## spp-10 – SaPosin-like Protein family in Caenorhabditis elegans [Q18276]

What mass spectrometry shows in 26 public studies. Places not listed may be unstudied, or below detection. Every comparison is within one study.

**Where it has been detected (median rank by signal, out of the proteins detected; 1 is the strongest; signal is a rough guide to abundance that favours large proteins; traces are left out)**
  adult worm | no. 240 of 1900 (1 study)
  young adult | no. 650 of 4900 (3 studies, 510 to 3200)
  whole body | no. 960 of 4900 (6 studies, 550 to 1100)
  whole animal | no. 1200 of 4700 (4 studies, 930 to 2600)
  germline | no. 500 of 720 (1 study)
  embryo | no. 850 of 1900 (1 study)
  whole organism | no. 1500 of 4100 (6 studies, 600 to 1900)
  L4 larva | no. 960 of 1700 (1 study)
  intestine | no. 1100 of 1800 (1 study)
  dauer larva | no. 1600 of 3100 (1 study)
  gonad | no. 1500 of 2700 (1 study)
  larva | no. 1900 of 3300 (1 study)

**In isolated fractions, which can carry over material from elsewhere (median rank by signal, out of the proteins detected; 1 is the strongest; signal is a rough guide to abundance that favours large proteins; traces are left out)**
  whole-animal lysate, insoluble fraction | no. 690 of 2700 (1 study)
  whole-animal lysate, soluble fraction | no. 1100 of 4000 (1 study)

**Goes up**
  single whole adult Caenorhabditis elegans worms | adult day 10 vs adult day 1 | 10x (n=10)
  single whole adult Caenorhabditis elegans worms | adult day 5 vs adult day 1 | 9.1x (n=11)
  whole adult C. elegans worms | day 15 vs day 1 of adulthood, wild type | 2x (n=4)

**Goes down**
  single whole aged Caenorhabditis elegans worms | mobility class C vs mobility class A | 1.9x (n=10)
  single whole aged Caenorhabditis elegans worms | mobility class C vs mobility class B | 1.9x (n=10)
  insoluble fraction of lysate from non-synchronized hsp-17 deletion Caenorhabditis elegans heated at 37 °C | added Sip1 vs no added chaperone | quantified only in lysate alone (n=4)

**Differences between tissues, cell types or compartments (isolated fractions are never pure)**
  Caenorhabditis elegans | gonad vs intestine, tissue pooled from five worms | 2.7x lower (n=4)